A0A0D9SBF6 (PDZ domain-containing protein), Chlorocebus sabaeus

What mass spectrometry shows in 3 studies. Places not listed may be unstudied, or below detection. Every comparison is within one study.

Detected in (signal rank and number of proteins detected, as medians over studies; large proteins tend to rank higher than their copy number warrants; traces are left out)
  Vero E6 cells (Chlorocebus sabaeus with Severe acute respiratory syndrome coronavirus 2) — rank 1500 of 5200 (2 studies, 1200 to 1900)
  Vero E6 cells — rank 1500 of 5100 (2 studies, 1400 to 1600)
  COS-7 cells — rank 3600 of 7900 (1 study)